**Sus scrofa CYP20A1, Uncharacterized protein**

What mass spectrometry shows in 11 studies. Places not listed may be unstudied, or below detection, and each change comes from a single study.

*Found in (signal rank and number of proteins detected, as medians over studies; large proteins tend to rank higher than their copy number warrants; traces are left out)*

• anterior pituitary cells; rank 560 of 6400 (1 study)
• pancreas; rank 1200 of 6500 (2 studies)
• pancreatic ductal organoids; rank 2100 of 8300 (1 study)
• kidney; rank 1400 of 3300 (1 study)
• stomach fundus; rank 1300 of 2400 (1 study)
• distal colon; rank 1600 of 3200 (1 study)
• liver; rank 2100 of 5600 (1 study)
• lung; rank 2300 of 4600 (1 study)
• stomach pylorus; rank 1900 of 3000 (1 study)
• proximal colon; rank 2000 of 3500 (1 study)
• ileum; rank 2000 of 3300 (1 study)
• longissimus dorsi muscle; rank 2500 of 5100 (1 study)
• cecum; rank 2300 of 3500 (1 study)

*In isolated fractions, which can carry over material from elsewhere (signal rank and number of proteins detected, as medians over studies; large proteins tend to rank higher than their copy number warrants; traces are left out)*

• gastric parietal cells, stimulation-associated vesicles; rank 580 of 2400 (1 study)

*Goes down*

• liver microsomes of Göttingen minipigs | postnatal day 3 vs adult | 1.6-fold (n=4)